Acyl-CoA dehydrogenase short/branched chain (ACADSB) in Canis lupus [F1PP63]

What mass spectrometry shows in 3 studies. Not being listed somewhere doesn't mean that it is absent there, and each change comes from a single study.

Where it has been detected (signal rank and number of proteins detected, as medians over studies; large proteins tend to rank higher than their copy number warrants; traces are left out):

• mammary tumor | no. 1200 of 2000 (1 study)
• endothelial colony-forming cells | no. 3800 of 7200 (1 study)

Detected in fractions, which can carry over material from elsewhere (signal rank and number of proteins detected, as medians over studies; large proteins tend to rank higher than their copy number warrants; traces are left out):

• distal colon, mucus | no. 1000 of 3600 (1 study)